## BP0452 (Exported protein), Bordetella pertussis

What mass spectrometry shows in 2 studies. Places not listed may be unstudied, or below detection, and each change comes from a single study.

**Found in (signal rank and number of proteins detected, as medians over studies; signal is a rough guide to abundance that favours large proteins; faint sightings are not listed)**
cultured cells: no. 1200 of 2300 (1 study)

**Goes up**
JN1 rplN 5'-UTR mutant vs wild type — Bordetella pertussis Tohama I bacterial cells grown in Stainer-Scholte medium — 1.9-fold (n=3)

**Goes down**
50 mM MgSO4 modulating conditions vs non-modulating conditions, in wild type — Bordetella pertussis Tohama I cells grown in Stainer-Scholte medium — 1.7-fold (n=5)